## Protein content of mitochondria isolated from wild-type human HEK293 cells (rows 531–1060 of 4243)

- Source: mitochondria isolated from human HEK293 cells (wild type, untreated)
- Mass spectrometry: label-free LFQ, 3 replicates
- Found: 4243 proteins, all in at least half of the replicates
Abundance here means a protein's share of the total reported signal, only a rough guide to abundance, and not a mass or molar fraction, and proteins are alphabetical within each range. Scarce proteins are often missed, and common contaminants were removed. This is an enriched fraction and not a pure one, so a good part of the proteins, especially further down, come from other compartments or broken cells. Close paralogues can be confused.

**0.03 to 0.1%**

| Gene name | Annotated in |
| --- | --- |
| AKAP1 | mitochondrion |
| ALDH4A1 | mitochondrion |
| AP2M1 | cell membrane and membrane |
| CISD1 | mitochondrion |
| COLGALT1 | endoplasmic reticulum |
| CORO1C | cell membrane and cell projection |
| CTNND1 | cell junction and adherens junction |
| CYB5R1 | membrane |
| DDX21 | nucleus and nucleolus |
| DHTKD1 | mitochondrion |
| ERLIN2 | endoplasmic reticulum |
| FAM136A |  |
| FAM162A | mitochondrion |
| GNB2 | cytoplasm and perinuclear region |
| GOLGB1 | Golgi |
| GPT2 |  |
| H2AZ2/H2AZ1 | nucleus and chromosome |
| HEXA | lysosome |
| HSDL2 | peroxisome and mitochondrion |
| KIF23 | nucleus and cytoplasm |
| LBR | nucleus and endoplasmic reticulum |
| MACROH2A1 | nucleus and chromosome |
| MFN2 | mitochondrion |
| MGST3 | mitochondrion |
| MIX23 |  |
| MRM3 | mitochondrion |
| MRPL41 | mitochondrion |
| MRPS18A | mitochondrion |
| MRPS26 | mitochondrion |
| MRPS6 | mitochondrion |
| NAMPT | nucleus and cytoplasm |
| NDUFAF3 | nucleus and mitochondrion |
| NLN | mitochondrion and cytoplasm |
| OXA1L | mitochondrion |
| PDHX | mitochondrion |
| POR | endoplasmic reticulum |
| RAB5C | cell membrane and early endosome membrane |
| RAB6A | Golgi and cytoplasmic vesicle |
| RCN1 | endoplasmic reticulum |
| RMDN3 | mitochondrion and cytoplasm |
| RPL12 | cytoplasm |
| RPL18 | cytoplasm and cytosol |
| SFXN3 | mitochondrion |
| SRPRA | endoplasmic reticulum |
| SUCLG2 | mitochondrion |
| TMEM43 | endoplasmic reticulum and nucleus |
| TMPO | nucleus and chromosome |
| TMX1 | endoplasmic reticulum and mitochondrion |
| TOP2A | cytoplasm and nucleus |

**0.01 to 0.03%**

| Gene | Annotated in |
| --- | --- |
| AAAS | nucleus and nuclear pore complex |
| ABCC4 | basolateral cell membrane and apical cell membrane |
| ABCE1 | cytoplasm and mitochondrion |
| ABHD11 | mitochondrion |
| ACSF2 | mitochondrion |
| ACSF3 | mitochondrion |
| ACSL1 | mitochondrion and peroxisome |
| ACSS1 | mitochondrion |
| ACTN1 | cytoplasm and cytoskeleton |
| ACTR3 | cytoplasm and cytoskeleton |
| ADD1 | cytoplasm and cytoskeleton |
| AFDN | cell junction and adherens junction |
| AHCY | cytoplasm and melanosome |
| AKR1B1 | cytoplasm |
| ALCAM | cell membrane and cell projection |
| ALDH1L1 | cytoplasm and cytosol |
| ALG5 | endoplasmic reticulum |
| ALYREF | nucleus and cytoplasm |
| AP2A2 | cell membrane and membrane |
| APMAP | membrane |
| APOO | mitochondrion and secreted |
| ARG2 | mitochondrion |
| ARL8B | late endosome membrane and lysosome |
| ARMC1 | cytoplasm and mitochondrion |
| ATP13A1 | endoplasmic reticulum |
| ATP1B1 | cell membrane and apical cell membrane |
| ATP5MJ | mitochondrion |
| ATP6V1B2 | apical cell membrane and melanosome |
| B2M | secreted and cell surface |
| BANF1 | nucleus and chromosome |
| BCKDHB | mitochondrion |
| BCKDK | mitochondrion |
| BPHL | mitochondrion |
| CACYBP | nucleus and cytoplasm |
| CAD | cytoplasm and nucleus |
| CADM1 | cell membrane and synapse |
| CAND1 | cytoplasm and nucleus |
| CAPZA1 | cytoplasm and cytoskeleton |
| CAPZB | cytoplasm and cytoskeleton |
| CASK | nucleus and cytoplasm |
| CAT | peroxisome |
| CCDC51 | mitochondrion |
| CDC42 | cell membrane and cytoplasm |
| CDK1 | nucleus and cytoplasm |
| CENPF | cytoplasm and perinuclear region |
| CHCHD2/CHCHD2P9 | nucleus and mitochondrion |
| CHCHD4 | mitochondrion |
| CHD4 | nucleus and cytoplasm |
| CLIC4 | cytoplasm and cytoskeleton |
| CMC1 | mitochondrion |
| CMC2 | mitochondrion |
| COA3 | mitochondrion |
| COA4 | mitochondrion |
| COQ5 | mitochondrion |
| COQ8B | mitochondrion and cytoplasm |
| COX11 | mitochondrion |
| COX15 | mitochondrion |
| COX17 | mitochondrion and cytoplasm |
| COX7C | mitochondrion |
| CPD | cell membrane |
| CSDE1 | cytoplasm and stress granule |
| CTNNB1 | cytoplasm and nucleus |
| CYB5A | endoplasmic reticulum and microsome membrane |
| CYB5B | mitochondrion |
| CYP51A1 | endoplasmic reticulum and microsome membrane |
| DARS1 | cytoplasm and cytosol |
| DDB1 | cytoplasm and nucleus |
| DDX1 | nucleus and cytoplasm |
| DDX17 | nucleus and nucleolus |
| DDX28 | nucleus and mitochondrion |
| DDX6 | cytoplasm and p-body |
| DHCR24 | endoplasmic reticulum and Golgi |
| DHODH | mitochondrion |
| DNAJB11 | endoplasmic reticulum |
| DNAJC19 | mitochondrion |
| DNASE2 | lysosome |
| DNM2 | cytoplasm and cytoskeleton |
| DPM1 | endoplasmic reticulum |
| DSG2 | cell membrane and cell junction |
| DTYMK |  |
| DYNC1LI1 | cytoplasm and chromosome |
| DYNLL1 | cytoplasm and cytoskeleton |
| ECSIT | cytoplasm and nucleus |
| EEA1 | cytoplasm and early endosome membrane |
| EEF1B2 |  |
| EFTUD2 | nucleus |
| EHD1 | recycling endosome membrane and early endosome membrane |
| EHD4 | early endosome membrane and recycling endosome membrane |
| EIF3A | cytoplasm |
| EIF3B | cytoplasm and stress granule |
| EIF3C/EIF3CL | cytoplasm |
| EIF4A3 | nucleus and cytoplasm |
| EIF4G1 | cytoplasm and nucleus |
| ELAVL1 | cytoplasm and nucleus |
| EMC2 | endoplasmic reticulum |
| EMD | nucleus |
| EPB41 | cytoplasm and cytoskeleton |
| EPHA2 | cell membrane and cell projection |
| EPHX1 | microsome membrane and endoplasmic reticulum |
| ERAL1 | mitochondrion |
| ERO1A | endoplasmic reticulum and Golgi |
| ERP29 | endoplasmic reticulum and melanosome |
| ERP44 | endoplasmic reticulum |
| ESYT2 | cell membrane and endoplasmic reticulum |
| ETF1 | cytoplasm |
| ETFDH | mitochondrion |
| EXD2 | mitochondrion and nucleus |
| FAHD1 | mitochondrion and cytoplasm |
| FAR1 | peroxisome |
| FBL | nucleus and nucleolus |
| FDX1 | mitochondrion |
| FKBP10 | endoplasmic reticulum |
| FKBP3 | nucleus |
| FKBP4 | cytoplasm and cytosol |
| FKBP8 | mitochondrion |
| FLAD1 | mitochondrion and cytoplasm |
| FLNB | cytoplasm and cell cortex |
| FSCN1 | cytoplasm and cytosol |
| G3BP1 | cytoplasm and cytosol |
| GAA | lysosome |
| GADD45GIP1 | mitochondrion and nucleus |
| GALNT2 | Golgi and secreted |
| GARS1 | cytoplasm and cell projection |
| GART |  |
| GATB | mitochondrion |
| GBA1 | lysosome |
| GCN1 | cytoplasm |
| GCSH | mitochondrion |
| GFM2 | mitochondrion |
| GGH | secreted and extracellular space |
| GK2 | mitochondrion and cytoplasm |
| GLB1 | lysosome and cytoplasm |
| GLG1 | Golgi and cytoplasm |
| GLO1 |  |
| GNA11 | cell membrane and cytoplasm |
| GNAI3 | cytoplasm and cell membrane |
| GNPAT | peroxisome |
| GNS | lysosome |
| GRHPR |  |
| GSTK1 | peroxisome |
| GTPBP10 | nucleus and nucleolus |
| GUF1 | mitochondrion |
| HAX1 | mitochondrion and endoplasmic reticulum |
| HIBADH | mitochondrion |
| HIGD1A | mitochondrion |
| HIGD2A | mitochondrion |
| HINT1 | cytoplasm and nucleus |
| HINT2 | mitochondrion |
| HMOX2 | microsome membrane and endoplasmic reticulum |
| HNRNPAB | nucleus and cytoplasm |
| HNRNPDL | nucleus and cytoplasm |
| HNRNPR | nucleus and microsome |
| HRAS | cell membrane and Golgi |
| HTRA2 | mitochondrion and endoplasmic reticulum |
| IARS1 | cytoplasm and cytosol |
| IBA57 | mitochondrion |
| IGF2BP1 | nucleus and cytoplasm |
| IGF2R | Golgi and endosome membrane |
| ILF2 | nucleus and nucleolus |
| ILF3 | nucleus and nucleolus |
| ILVBL | endoplasmic reticulum |
| IQGAP2 |  |
| ISOC2 | cytoplasm and nucleus |
| ITPR3 | endoplasmic reticulum and cytoplasmic vesicle |
| KARS1 | cytoplasm and cytosol |
| KGD4 | mitochondrion |
| KHDRBS1 | nucleus and cytoplasm |
| KHSRP | nucleus and cytoplasm |
| KIF14 | nucleus and cytoplasm |
| KIF5B | cytoplasm and cytoskeleton |
| KPNA2 | cytoplasm and nucleus |
| KRT18 | nucleus and cytoplasm |
| KRT19 |  |
| L2HGDH | mitochondrion |
| LAMB1 | secreted and extracellular space |
| LAMC1 | secreted and extracellular space |
| LAMP2 | lysosome and endosome membrane |
| LAMTOR1 | lysosome and late endosome membrane |
| LARS1 | cytoplasm |
| LGALS3 | cytoplasm and nucleus |
| LGALS3BP | secreted and extracellular space |
| LGMN | lysosome |
| LIMA1 | cytoplasm and cell junction |
| LIN7C | cell membrane and basolateral cell membrane |
| LLGL1 | early endosome membrane and Golgi |
| LMNA | nucleus and nucleoplasm |
| LRPAP1 | rough endoplasmic reticulum lumen and endoplasmic reticulum |
| LSR | cell membrane and cell junction |
| LSS | endoplasmic reticulum |
| LYPLA1 | cytoplasm and cell membrane |
| MACF1 | cytoplasm and cytoskeleton |
| MACROD1 | nucleus |
| MAIP1 | mitochondrion |
| MAN2B1 | lysosome |
| MANF | secreted and endoplasmic reticulum |
| MAPRE1 | cytoplasm and cytoskeleton |
| MARCKS | cell membrane and cytoplasm |
| MARS1 | cytoplasm and cytosol |
| MARS2 | mitochondrion |
| MCCC1 | mitochondrion |
| MCU | mitochondrion |
| MGME1 | mitochondrion |
| MICU1 | mitochondrion |
| MICU2 | mitochondrion |
| MIF | secreted and cytoplasm |
| MLEC | endoplasmic reticulum |
| MMAB | mitochondrion |
| MPC2 | mitochondrion |
| MPST | cytoplasm and mitochondrion |
| MRPL14 | mitochondrion |
| MRPL18 | mitochondrion |
| MRPL2 | mitochondrion |
| MRPL20 | mitochondrion |
| MRPL21 | mitochondrion |
| MRPL22 | mitochondrion |
| MRPL23 | mitochondrion |
| MRPL27 | mitochondrion |
| MRPL32 | mitochondrion |
| MRPL40 | mitochondrion |
| MRPL48 | mitochondrion |
| MRPL55 | mitochondrion |
| MRPL57 | mitochondrion |
| MRPL58 | mitochondrion |
| MRPS10 | mitochondrion |
| MRPS11 | mitochondrion |
| MRPS12 | mitochondrion |
| MRPS15 | mitochondrion |
| MRPS16 | mitochondrion |
| MRPS17 | mitochondrion |
| MRPS24 | mitochondrion |
| MRPS25 | mitochondrion |
| MRPS28 | mitochondrion |
| MRPS33 | mitochondrion |
| MRRF | mitochondrion |
| MT-ATP8 | mitochondrion |
| MTARC1 | mitochondrion and membrane |
| MTCH1 | mitochondrion |
| MTDH | endoplasmic reticulum and nucleus |
| MTIF2 | mitochondrion |
| MYBBP1A | cytoplasm and nucleus |
| MYDGF | secreted and endoplasmic reticulum |
| MYO6 | Golgi and nucleus |
| NAP1L1 | nucleus and melanosome |
| NARS2 | mitochondrion |
| NAXE | mitochondrion and secreted |
| NCKAP1 | cell membrane and cell projection |
| NCLN | endoplasmic reticulum |
| NCSTN | membrane and cytoplasmic vesicle membrane |
| NDUFA11 | mitochondrion |
| NDUFA12 | mitochondrion |
| NDUFA6 | mitochondrion |
| NDUFAF1 | mitochondrion |
| NDUFAF7 | mitochondrion |
| NDUFB1 | mitochondrion |
| NDUFB3 | mitochondrion |
| NDUFB4 | mitochondrion |
| NDUFB5 | mitochondrion |
| NDUFB6 | mitochondrion |
| NDUFB7 | mitochondrion |
| NDUFB8 | mitochondrion |
| NDUFC2/NDUFC2-KCTD14 | mitochondrion |
| NDUFS4 | mitochondrion |
| NDUFS6 | mitochondrion |
| NDUFV2 | mitochondrion |
| NENF | secreted and extracellular space |
| NFU1 | mitochondrion and cytoplasm |
| NME1 | cytoplasm and nucleus |
| NME4 | mitochondrion |
| NOA1 | mitochondrion |
| NONO | nucleus and nucleolus |
| NPC1 | late endosome membrane and lysosome |
| NPC2 | secreted and endoplasmic reticulum |
| NPEPPS | cytoplasm and cytosol |
| NPM1 | nucleus and nucleolus |
| NSUN2 | nucleus and nucleolus |
| NT5C3A | cytoplasm and endoplasmic reticulum |
| NT5DC3 |  |
| NUP133 | nucleus and nuclear pore complex |
| NUP155 | nucleus and nuclear pore complex |
| NUP205 | nucleus and nuclear pore complex |
| NUP93 | nucleus and nuclear pore complex |
| OCLN | cell membrane and cell junction |
| OSBPL8 | endoplasmic reticulum and nucleus |
| P3H1 | endoplasmic reticulum and secreted |
| P4HA1 | endoplasmic reticulum |
| PABPC4 | cytoplasm |
| PACSIN2 | cytoplasm and cytoskeleton |
| PALS2 | membrane |
| PAM16 | mitochondrion |
| PCBP1 | nucleus and cytoplasm |
| PCCA | mitochondrion |
| PCCB | mitochondrion |
| PCK2 | mitochondrion |
| PCMT1 | cytoplasm and cytosol |
| PCYOX1 | lysosome |
| PDE12 | mitochondrion |
| PDK1 | mitochondrion |
| PDK3 | mitochondrion |
| PDLIM1 | cytoplasm and cytoskeleton |
| PEBP1 | cytoplasm |
| PGAM1 |  |
| PGD | cytoplasm |
| PHGDH |  |
| PISD | mitochondrion and cytoplasm |
| PKN2 | cytoplasm and nucleus |
| PLEC | cytoplasm and cytoskeleton |
| PLOD3 | rough endoplasmic reticulum and endoplasmic reticulum |
| PLXNB2 | cell membrane |
| POFUT1 | endoplasmic reticulum |
| POLG | mitochondrion |
| PPA1 | cytoplasm |
| PPOX | mitochondrion |
| PPP2R1A | cytoplasm and nucleus |
| PPT1 | lysosome and secreted |
| PRCP | lysosome |
| PRDX6 | cytoplasm and lysosome |
| PREPL | cytoplasm and cytosol |
| PRKAR2A | cytoplasm and cell membrane |
| PRPF19 | nucleus and nucleoplasm |
| PRPF8 | nucleus |
| PSMB2 | cytoplasm and nucleus |
| PTCD1 | mitochondrion |
| PTGES3 | cytoplasm |
| PTGFRN | endoplasmic reticulum and Golgi |
| PTK7 | membrane and cell junction |
| PTPN1 | endoplasmic reticulum |
| PTPRF | membrane |
| PYCR1 | mitochondrion |
| QARS1 | cytoplasm and cytosol |
| QRSL1 | mitochondrion |
| QSOX2 | membrane and secreted |
| RAB10 | cytoplasmic vesicle membrane and Golgi |
| RAB14 | recycling endosome and early endosome membrane |
| RAB1B/RAB1C | cytoplasm and membrane |
| RAB21 | endoplasmic reticulum and Golgi |
| RAB2A | endoplasmic reticulum and melanosome |
| RAB35 | cell membrane and membrane |
| RAB8A | cell membrane and Golgi |
| RABL6 | cytoplasm and nucleus |
| RACGAP1 | nucleus and cytoplasm |
| RAD50 | nucleus and chromosome |
| RAI14 | cytoplasm and cytoskeleton |
| RALA | cell membrane and cleavage furrow |
| RANBP1 |  |
| RAP2C | cytoplasm and recycling endosome membrane |
| RARS1 | cytoplasm and cytosol |
| RARS2 | mitochondrion |
| RBBP7 | nucleus |
| RBMX | nucleus |
| RCC1 | nucleus and chromosome |
| RCC2 | nucleus and nucleolus |
| RCN2 | endoplasmic reticulum |
| RDH11 | endoplasmic reticulum |
| RDH13 | mitochondrion |
| RHOT1 | mitochondrion |
| RMDN1 | cytoplasm and cytoskeleton |
| RPL11 | nucleus and nucleolus |
| RPL13A/RPL13AP3 | cytoplasm |
| RPL14 | cytoplasm |
| RPL15 | cytoplasm |
| RPL18A | cytoplasm |
| RPL19 | cytoplasm |
| RPL21 | cytoplasm and cytosol |
| RPL22 | cytoplasm |
| RPL23 | cytoplasm |
| RPL24 | cytoplasm |
| RPL26 | cytoplasm |
| RPL27A | cytoplasm |
| RPL30 | cytoplasm |
| RPL31 | cytoplasm |
| RPL32 | cytoplasm |
| RPL34 | cytoplasm and cytosol |
| RPL35 | cytoplasm |
| RPL35A | cytoplasm |
| RPL36 | cytoplasm and cytosol |
| RPL38 | cytoplasm |
| RPL8 | cytoplasm |
| RPL9 | cytoplasm |
| RPLP1 |  |
| RPS10 | cytoplasm and nucleus |
| RPS11 | cytoplasm and nucleus |
| RPS12 | cytoplasm and nucleus |
| RPS13 | cytoplasm and nucleus |
| RPS14 | cytoplasm and nucleus |
| RPS15A | cytoplasm and nucleus |
| RPS16 | cytoplasm and nucleus |
| RPS18 | cytoplasm |
| RPS19 | cytoplasm and nucleus |
| RPS20 | cytoplasm |
| RPS25 | cytoplasm |
| RPS5 | cytoplasm and nucleus |
| RPS6 | cytoplasm and nucleus |
| RPS7 | cytoplasm and cytoskeleton |
| RRBP1 | endoplasmic reticulum |
| RTN4 | endoplasmic reticulum and cell membrane |
| RTN4IP1 | mitochondrion |
| SACM1L | endoplasmic reticulum and Golgi |
| SARM1 | cytoplasm and cell projection |
| SCARB1 | cell membrane and membrane |
| SCARB2 | lysosome |
| SCCPDH |  |
| SCFD1 | cytoplasm and endoplasmic reticulum |
| SCRIB | cell membrane and cell junction |
| SDCBP | cell junction and focal adhesion |
| SDF4 | Golgi and cytoplasm |
| SEC22B | endoplasmic reticulum and Golgi |
| SEC61A1 | endoplasmic reticulum |
| SEPTIN11 | cytoplasm and cytoskeleton |
| SEPTIN2 | cytoplasm and cytoskeleton |
| SEPTIN7 | cytoplasm and chromosome |
| SERBP1 | cytoplasm and nucleus |
| SF3A3 | nucleus |
| SFXN4 | mitochondrion |
| SLC12A2 | basolateral cell membrane |
| SLC25A12 | mitochondrion |
| SLC25A22 | mitochondrion |
| SLC27A2 | endoplasmic reticulum and peroxisome |
| SLC2A1 | cell membrane and melanosome |
| SLC35A4 | mitochondrion |
| SLC4A7 | basolateral cell membrane and apical cell membrane |
| SMC1A | nucleus and chromosome |
| SNRNP200 | nucleus |
| SPCS2 | endoplasmic reticulum |
| SPRYD4 |  |
| SPTBN2 | cytoplasm and cytoskeleton |
| SREK1 | nucleus |
| SRPRB | endoplasmic reticulum |
| SSR1 | endoplasmic reticulum |
| STIP1 | cytoplasm and nucleus |
| STRAP | cytoplasm and nucleus |
| STXBP3 | cytoplasm and cytosol |
| SUB1 | nucleus |
| TAMM41 | mitochondrion |
| TARS1 | cytoplasm |
| TBCA | cytoplasm and cytoskeleton |
| TFB2M | mitochondrion |
| TIMM10 | mitochondrion |
| TIMM29 | mitochondrion |
| TIMMDC1 | mitochondrion |
| TJP1 | cell membrane and cell junction |
| TM9SF2 | endosome membrane and Golgi |
| TMED10 | endoplasmic reticulum and Golgi |
| TMED2 | cytoplasmic vesicle membrane and cytoplasmic vesicle |
| TMED9 | endoplasmic reticulum and Golgi |
| TMEM11 | mitochondrion |
| TMEM214 | endoplasmic reticulum |
| TMEM33 | endoplasmic reticulum and melanosome |
| TMEM70 | mitochondrion |
| TMTC3 | membrane and endoplasmic reticulum |
| TOMM20 | mitochondrion |
| TOP1 | nucleus and nucleolus |
| TPM4 | cytoplasm and cytoskeleton |
| TRIAP1 | mitochondrion |
| TRIM28 | nucleus |
| TRMU | mitochondrion |
| TTC19 | mitochondrion |
| TUBB2B/TUBB2A | cytoplasm and cytoskeleton |
| TWNK | mitochondrion |
| TXNDC12 | endoplasmic reticulum |
| TXNRD2 | mitochondrion |
| UBA1 | cytoplasm and mitochondrion |
| UCHL1 | cytoplasm and endoplasmic reticulum |
| UFL1 | endoplasmic reticulum and cytoplasm |
| UGGT1 | endoplasmic reticulum |
| UQCC1 | mitochondrion and cytoplasmic vesicle |
| UQCC2 | mitochondrion |
| UQCR10 | mitochondrion |
| USP9X | cytoplasm and cytosol |
| VAPB | endoplasmic reticulum |
| VARS2 | mitochondrion |
| VPS35 | cytoplasm and membrane |
| WARS2 | mitochondrion |
| WDR1 | cytoplasm and cytoskeleton |
| WDR6 | cytoplasm |
| XPNPEP3 | mitochondrion and cytoplasm |
| XPO1 | cytoplasm and nucleus |
| XRCC5 | nucleus and nucleolus |
| XRCC6 | nucleus and chromosome |
| YARS1 | cytoplasm and nucleus |
| YBX1 | cytoplasm and nucleus |
| YES1 | cell membrane and cytoplasm |